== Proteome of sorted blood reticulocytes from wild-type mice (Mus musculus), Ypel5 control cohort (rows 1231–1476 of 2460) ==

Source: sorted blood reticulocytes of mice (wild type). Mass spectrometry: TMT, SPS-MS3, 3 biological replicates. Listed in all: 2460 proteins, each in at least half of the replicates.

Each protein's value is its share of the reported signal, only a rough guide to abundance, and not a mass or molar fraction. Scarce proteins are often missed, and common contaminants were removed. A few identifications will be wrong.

1231. Dctn5 (Dynactin subunit 5): 0.022%
1232. Nqo2 (Ribosyldihydronicotinamide dehydrogenase [quinone]): 0.022%
1233. Pfkp (ATP-dependent 6-phosphofructokinase): 0.022%
1234. Vps18 (Vacuolar protein sorting-associated protein 18 homolog): 0.022%
1235. Psmb6 (Proteasome subunit beta type-6): 0.022%
1236. Prps2 (Ribose-phosphate pyrophosphokinase 2): 0.022%
1237. Gnb2 (Guanine nucleotide-binding protein G(I)/G(S)/G(T) subunit beta-2): 0.022%
1238. Cep170 (Centrosomal protein of 170 kDa): 0.022%
1239. Stx12 (Syntaxin-12): 0.022%
1240. Naa10 (N-alpha-acetyltransferase 10): 0.022%
1241. Fbln1 (Fibulin-1): 0.022%
1242. Ndufs8 (NADH dehydrogenase [ubiquinone] iron-sulfur protein 8, mitochondrial): 0.022%
1243. Dpp8 (Dipeptidyl peptidase 8): 0.022%
1244. Oard1 (ADP-ribose glycohydrolase OARD1): 0.022%
1245. Sh3gl2 (Endophilin-A1): 0.022%
1246. Srp14 (Signal recognition particle 14 kDa protein): 0.022%
1247. Rragc (Ras-related GTP-binding protein C): 0.022%
1248. Tial1 (Nucleolysin TIAR): 0.022%
1249. Ampd2 (AMP deaminase 2): 0.022%
1250. Pithd1 (PITH domain-containing protein 1): 0.022%
1251. Eif2b2 (Translation initiation factor eIF2B subunit beta): 0.022%
1252. Eif4a3 (Eukaryotic initiation factor 4A-III): 0.022%
1253. Shmt1 (Serine hydroxymethyltransferase, cytosolic): 0.022%
1254. Ifi35 (Interferon-induced 35 kDa protein homolog): 0.022%
1255. Zpr1 (Zinc finger protein ZPR1): 0.022%
1256. Vdac2 (Non-selective voltage-gated ion channel VDAC2): 0.022%
1257. Rab7a (Ras-related protein Rab-7a): 0.022%
1258. Sphk1 (Sphingosine kinase 1): 0.022%
1259. Atox1 (Copper transport protein ATOX1): 0.022%
1260. Kpna3 (Importin subunit alpha-4): 0.022%
1261. Kcnab2 (K(+) channel subunit beta-2): 0.022%
1262. Ascc3 (Activating signal cointegrator 1 complex subunit 3): 0.022%
1263. Atg2a (Autophagy-related protein 2 homolog A): 0.022%
1264. Stk3 (Serine/threonine-protein kinase 3): 0.022%
1265. Sec23ip (SEC23-interacting protein): 0.022%
1266. Rhd (Blood group Rh(D) polypeptide): 0.022%
1267. Sf3b3 (Splicing factor 3B subunit 3): 0.022%
1268. Rab21 (Ras-related protein Rab-21): 0.021%
1269. Relch (RAB11-binding protein RELCH): 0.021%
1270. Pdpk1 (3-phosphoinositide-dependent protein kinase 1): 0.021%
1271. Rps27 (Small ribosomal subunit protein eS27): 0.021%
1272. Hnrnpf (Heterogeneous nuclear ribonucleoprotein F): 0.021%
1273. Nt5c (5'(3')-deoxyribonucleotidase, cytosolic type): 0.021%
1274. Lman2 (Vesicular integral-membrane protein VIP36): 0.021%
1275. Atg3 (Ubiquitin-like-conjugating enzyme ATG3): 0.021%
1276. Ube3c (Ubiquitin-protein ligase E3C): 0.021%
1277. Hyou1 (Hypoxia up-regulated protein 1): 0.021%
1278. Rrm2 (Ribonucleoside-diphosphate reductase subunit M2): 0.021%
1279. Mapk9 (Mitogen-activated protein kinase 9): 0.021%
1280. Etfb (Electron transfer flavoprotein subunit beta): 0.021%
1281. Tbc1d15 (TBC1 domain family member 15): 0.021%
1282. Ctu2 (Cytoplasmic tRNA 2-thiolation protein 2): 0.021%
1283. Skp1 (S-phase kinase-associated protein 1): 0.021%
1284. Nucb1 (Nucleobindin-1): 0.021%
1285. Dera (Deoxyribose-phosphate aldolase): 0.021%
1286. Usp8 (Ubiquitin carboxyl-terminal hydrolase 8): 0.021%
1287. Mix23 (Protein MIX23): 0.021%
1288. Rmnd5a (E3 ubiquitin-protein ligase RMND5A): 0.021%
1289. Lamtor1 (Ragulator complex protein LAMTOR1): 0.021%
1290. Scyl2 (SCY1-like protein 2): 0.021%
1291. Arfgap1 (ADP-ribosylation factor GTPase-activating protein 1): 0.021%
1292. Rps17 (Small ribosomal subunit protein eS17): 0.021%
1293. Crat (Carnitine O-acetyltransferase): 0.021%
1294. Serinc1 (Serine incorporator 1): 0.021%
1295. Cops3 (COP9 signalosome complex subunit 3): 0.021%
1296. Rnf10 (RING finger protein 10): 0.021%
1297. Ndufs7 (NADH dehydrogenase [ubiquinone] iron-sulfur protein 7, mitochondrial): 0.021%
1298. Sirt2 (NAD-dependent protein deacetylase sirtuin-2): 0.021%
1299. Cnpy2 (Protein canopy homolog 2): 0.02%
1300. Cog3 (Component of oligomeric Golgi complex 3): 0.02%
1301. Gbf1 (Golgi-specific brefeldin A-resistance guanine nucleotide exchange factor 1): 0.02%
1302. Opa1 (Dynamin-like GTPase OPA1, mitochondrial): 0.02%
1303. Tbc1d10b (TBC1 domain family member 10B): 0.02%
1304. Gmppa (Mannose-1-phosphate guanylyltransferase regulatory subunit alpha): 0.02%
1305. Rufy1 (RUN and FYVE domain-containing protein 1): 0.02%
1306. Kti12 (Protein KTI12 homolog): 0.02%
1307. Ciao3 (Cytosolic iron-sulfur assembly component 3): 0.02%
1308. Arhgef1 (Rho guanine nucleotide exchange factor 1): 0.02%
1309. Atpif1 (ATP synthase F1 subunit epsilon): 0.02%
1310. Sumo1 (Small ubiquitin-related modifier 1): 0.02%
1311. Ube2k (Ubiquitin-conjugating enzyme E2 K): 0.02%
1312. Hace1 (E3 ubiquitin-protein ligase HACE1): 0.02%
1313. Sarg (Specifically androgen-regulated gene protein): 0.02%
1314. Ddah2 (Putative hydrolase DDAH2): 0.02%
1315. Scfd1 (Sec1 family domain-containing protein 1): 0.02%
1316. FAM120A (Constitutive coactivator of PPAR-gamma-like protein 1): 0.02%
1317. Atg16l1 (Autophagy-related protein 16-1): 0.02%
1318. Exoc3 (Exocyst complex component 3): 0.02%
1319. Cct6b (T-complex protein 1 subunit zeta-2): 0.02%
1320. Tab1 (TGF-beta-activated kinase 1 and MAP3K7-binding protein 1): 0.02%
1321. Etfdh (Electron transfer flavoprotein-ubiquinone oxidoreductase, mitochondrial): 0.02%
1322. Mthfd2 (Bifunctional methylenetetrahydrofolate dehydrogenase/cyclohydrolase, mitochondrial): 0.02%
1323. Ech1 (Delta(3,5)-Delta(2,4)-dienoyl-CoA isomerase, mitochondrial): 0.02%
1324. Ubap2 (Ubiquitin-associated protein 2): 0.02%
1325. Lman1 (Protein ERGIC-53): 0.02%
1326. Fam114a2 (Protein FAM114A2): 0.02%
1327. Mapre3 (Microtubule-associated protein RP/EB family member 3): 0.02%
1328. Mknk1 (MAP kinase-interacting serine/threonine-protein kinase 1): 0.02%
1329. Znrd2 (Protein ZNRD2): 0.02%
1330. Sec24b (Sec24-related gene family, member B (S. cerevisiae)): 0.02%
1331. Uqcrfs1 (Cytochrome b-c1 complex subunit Rieske, mitochondrial): 0.019%
1332. Ssna1 (Microtubule nucleation factor SSNA1): 0.019%
1333. Skap2 (Src kinase-associated phosphoprotein 2): 0.019%
1334. Oga (Protein O-GlcNAcase): 0.019%
1335. Sbds (Ribosome maturation protein SBDS): 0.019%
1336. Ggps1 (Geranylgeranyl pyrophosphate synthase): 0.019%
1337. Shc1 (SHC-transforming protein 1): 0.019%
1338. Atp1a1 (Sodium/potassium-transporting ATPase subunit alpha-1): 0.019%
1339. Braf (Serine/threonine-protein kinase B-raf): 0.019%
1340. Trappc9 (Trafficking protein particle complex subunit 9): 0.019%
1341. Idh1 (Isocitrate dehydrogenase [NADP] cytoplasmic): 0.019%
1342. Aida (Axin interactor, dorsalization-associated protein): 0.019%
1343. Ppa2 (Inorganic pyrophosphatase 2, mitochondrial): 0.019%
1344. Tubg1 (Tubulin gamma-1 chain): 0.019%
1345. Ralgapa1 (Ral GTPase-activating protein subunit alpha-1): 0.019%
1346. Nt5dc1 (5'-nucleotidase domain-containing protein 1): 0.019%
1347. Naa35 (N-alpha-acetyltransferase 35, NatC auxiliary subunit): 0.019%
1348. Ngly1 (Peptide-N(4)-(N-acetyl-beta-glucosaminyl)asparagine amidase): 0.019%
1349. Rab1a (Ras-related protein Rab-1A): 0.019%
1350. Elavl1 (ELAV-like protein 1): 0.019%
1351. Rac1 (Ras-related C3 botulinum toxin substrate 1): 0.019%
1352. Ilf3 (Interleukin enhancer-binding factor 3): 0.019%
1353. Arfgap2 (ADP-ribosylation factor GTPase-activating protein 2): 0.019%
1354. Focad (Focadhesin): 0.019%
1355. Oxct1 (Succinyl-CoA:3-ketoacid coenzyme A transferase 1, mitochondrial): 0.019%
1356. Lcp1 (Plastin-2): 0.019%
1357. Naa20 (N-alpha-acetyltransferase 20): 0.019%
1358. Tyms (Thymidylate synthase): 0.019%
1359. Cox4i1 (Cytochrome c oxidase subunit 4 isoform 1, mitochondrial): 0.019%
1360. Clasp1 (CLIP-associating protein 1): 0.019%
1361. Vps45 (Vacuolar protein sorting-associated protein 45): 0.019%
1362. Myo18a (Unconventional myosin-XVIIIa): 0.019%
1363. Gvin1 (Interferon-induced very large GTPase 1): 0.019%
1364. Ndufs5 (NADH dehydrogenase [ubiquinone] iron-sulfur protein 5): 0.019%
1365. Atg9a (Autophagy-related protein 9): 0.019%
1366. Sh2d4a (SH2 domain-containing protein 4A): 0.019%
1367. Umps (Uridine 5'-monophosphate synthase): 0.019%
1368. Hexb (Beta-hexosaminidase subunit beta): 0.019%
1369. Sugt1 (Protein SGT1 homolog): 0.019%
1370. Smc3 (Structural maintenance of chromosomes protein 3): 0.019%
1371. Ssbp1 (Single-stranded DNA-binding protein, mitochondrial): 0.019%
1372. Rps26 (Small ribosomal subunit protein eS26): 0.018%
1373. Arhgef7 (Rho guanine nucleotide exchange factor 7): 0.018%
1374. Nckap1 (Nck-associated protein 1): 0.018%
1375. Katnb1 (Katanin p80 WD40 repeat-containing subunit B1): 0.018%
1376. Armc8 (Armadillo repeat-containing protein 8): 0.018%
1377. Ubr2 (E3 ubiquitin-protein ligase UBR2): 0.018%
1378. Mapre2 (Microtubule-associated protein RP/EB family member 2): 0.018%
1379. Tmco6 (Transmembrane and coiled-coil domain-containing protein 6): 0.018%
1380. Cox6b1 (Cytochrome c oxidase subunit 6B1): 0.018%
1381. Diablo (Diablo IAP-binding mitochondrial protein): 0.018%
1382. Kpna4 (Importin subunit alpha-3): 0.018%
1383. Nedd4 (E3 ubiquitin-protein ligase NEDD4): 0.018%
1384. Eef1akmt2 (EEF1A lysine methyltransferase 2): 0.018%
1385. Drg2 (Developmentally-regulated GTP-binding protein 2): 0.018%
1386. Gnas (Guanine nucleotide-binding protein G(s) subunit alpha isoforms XLas): 0.018%
1387. H2ax (Histone H2AX): 0.018%
1388. Ripk3 (Receptor-interacting serine/threonine-protein kinase 3): 0.018%
1389. Sox6 (Transcription factor SOX-6): 0.018%
1390. Epn1 (Epsin-1): 0.018%
1391. Acbd6 (Acyl-CoA-binding domain-containing protein 6): 0.018%
1392. Csnk2b (Casein kinase II subunit beta): 0.018%
1393. Ndufb4 (NADH dehydrogenase [ubiquinone] 1 beta subcomplex subunit 4): 0.018%
1394. Trmt2a (tRNA (uracil-5-)-methyltransferase homolog A): 0.018%
1395. Ppfia1 (Ppfia1 protein): 0.018%
1396. Tubgcp6 (Gamma-tubulin complex component 6): 0.018%
1397. Dazap1 (DAZ-associated protein 1): 0.018%
1398. Cnot11 (CCR4-NOT transcription complex subunit 11): 0.018%
1399. Pde12 (2',5'-phosphodiesterase 12): 0.018%
1400. Rprd1b (Regulation of nuclear pre-mRNA domain-containing protein 1B): 0.018%
1401. Snx2 (Sorting nexin-2): 0.018%
1402. Ube2c (Ubiquitin-conjugating enzyme E2 C): 0.018%
1403. Pygb (Glycogen phosphorylase, brain form): 0.018%
1404. Riok3 (Serine/threonine-protein kinase RIO3): 0.018%
1405. Tango2 (Transport and Golgi organization 2 homolog): 0.018%
1406. Slc16a10 (Monocarboxylate transporter 10): 0.018%
1407. Hnrnpa3 (Heterogeneous nuclear ribonucleoprotein A3): 0.018%
1408. Srsf4 (Serine/arginine-rich-splicing factor 4): 0.018%
1409. Cbr1 (Carbonyl reductase [NADPH] 1): 0.018%
1410. Rab3gap1 (Rab3 GTPase-activating protein catalytic subunit): 0.018%
1411. Clasp2 (CLIP-associating protein 2): 0.018%
1412. Ube2m (NEDD8-conjugating enzyme Ubc12): 0.018%
1413. Ppox (Protoporphyrinogen oxidase): 0.018%
1414. Ugp2 (UTP--glucose-1-phosphate uridylyltransferase): 0.018%
1415. Rsad2 (S-adenosylmethionine-dependent nucleotide dehydratase RSAD2): 0.017%
1416. Nfs1 (Cysteine desulfurase): 0.017%
1417. Eif3k (Eukaryotic translation initiation factor 3 subunit K): 0.017%
1418. Fau (Ubiquitin-like FUBI-ribosomal protein eS30 fusion protein): 0.017%
1419. Nek1 (Nek1 protein): 0.017%
1420. Sh3bgrl (Adapter Sh3bgrl): 0.017%
1421. Cnot3 (CCR4-NOT transcription complex subunit 3): 0.017%
1422. Znf330 (Zinc finger protein 330): 0.017%
1423. Wipi2 (WD repeat domain phosphoinositide-interacting protein 2): 0.017%
1424. Stxbp2 (Syntaxin-binding protein 2): 0.017%
1425. Impdh1 (Inosine-5'-monophosphate dehydrogenase): 0.017%
1426. Phaf1 (Phagosome assembly factor 1): 0.017%
1427. Gypc (Glycophorin-C): 0.017%
1428. Vasp (Vasodilator-stimulated phosphoprotein): 0.017%
1429. Mcm3 (DNA replication licensing factor MCM3): 0.017%
1430. Faim (Fas apoptotic inhibitory molecule 1): 0.017%
1431. Usp32 (Ubiquitin carboxyl-terminal hydrolase 32): 0.017%
1432. Czib (CXXC motif containing zinc binding protein): 0.017%
1433. Acin1 (Apoptotic chromatin condensation inducer in the nucleus): 0.017%
1434. Scfd2 (Sec1 family domain-containing protein 2): 0.017%
1435. Rpia (Ribose-5-phosphate isomerase): 0.017%
1436. Tomm34 (Mitochondrial import receptor subunit TOM34): 0.017%
1437. Rmc1 (Regulator of MON1-CCZ1 complex): 0.017%
1438. Mgst3 (Glutathione S-transferase 3, mitochondrial): 0.017%
1439. Ppm1b (Protein-serine/threonine phosphatase): 0.017%
1440. Gemin4 (Gem (Nuclear organelle) associated protein 4): 0.017%
1441. Mesd (LRP chaperone MESD): 0.017%
1442. Btk (Tyrosine-protein kinase BTK): 0.017%
1443. Nudt19 (Acyl-coenzyme A diphosphatase NUDT19): 0.017%
1444. Uhrf1bp1 (UHRF1 (ICBP90)-binding protein 1): 0.017%
1445. Acot13 (Acyl-coenzyme A thioesterase 13): 0.017%
1446. Rnf114 (E3 ubiquitin-protein ligase RNF114): 0.017%
1447. Ethe1 (Persulfide dioxygenase ETHE1, mitochondrial): 0.017%
1448. Srsf6 (Serine/arginine-rich splicing factor 6): 0.017%
1449. Ccz1 (Vacuolar fusion protein CCZ1 homolog): 0.017%
1450. Nup62 (Nuclear pore glycoprotein p62): 0.017%
1451. Luc7l2 (Putative RNA-binding protein Luc7-like 2): 0.017%
1452. Dcp1a (mRNA-decapping enzyme 1A): 0.017%
1453. Wdr62 (WD repeat-containing protein 62): 0.017%
1454. Arhgap23 (Rho GTPase-activating protein 23): 0.017%
1455. Vps11 (Vacuolar protein sorting-associated protein 11 homolog): 0.017%
1456. Ifit1 (Antiviral innate immune response effector IFIT1): 0.017%
1457. Cacybp (Calcyclin-binding protein): 0.017%
1458. Macf1 (Microtubule-actin cross-linking factor 1): 0.017%
1459. Dync1h1 (Cytoplasmic dynein 1 heavy chain 1): 0.017%
1460. Eif4ebp1 (Eukaryotic translation initiation factor 4E-binding protein 1): 0.017%
1461. Scpep1 (Retinoid-inducible serine carboxypeptidase): 0.017%
1462. Ankrd13a (Ankyrin repeat domain-containing protein 13A): 0.017%
1463. Ptgr2 (Prostaglandin reductase 2): 0.017%
1464. Septin9 (Septin-9): 0.017%
1465. Myo1c (Unconventional myosin-Ic): 0.017%
1466. Gsk3b (Glycogen synthase kinase-3 beta): 0.017%
1467. 8030462N17Rik (RIKEN cDNA 8030462N17 gene): 0.017%
1468. Eef1e1 (Eukaryotic translation elongation factor 1 epsilon-1): 0.017%
1469. Get3 (ATPase GET3): 0.017%
1470. Rtcb (RNA-splicing ligase RtcB homolog): 0.017%
1471. Hsd17b10 (17beta-hydroxysteroid dehydrogenase type 10/short chain L-3-hydroxyacyl-CoA dehydrogenase): 0.017%
1472. Ip6k1 (Inositol hexakisphosphate kinase 1): 0.017%
1473. Samsn1 (SAM domain-containing protein SAMSN-1): 0.017%
1474. Ubxn7 (UBX domain-containing protein 7): 0.017%
1475. Celf1 (CUGBP Elav-like family member 1): 0.017%
1476. Prex1 (Phosphatidylinositol 3,4,5-trisphosphate-dependent Rac exchanger 1 protein): 0.017%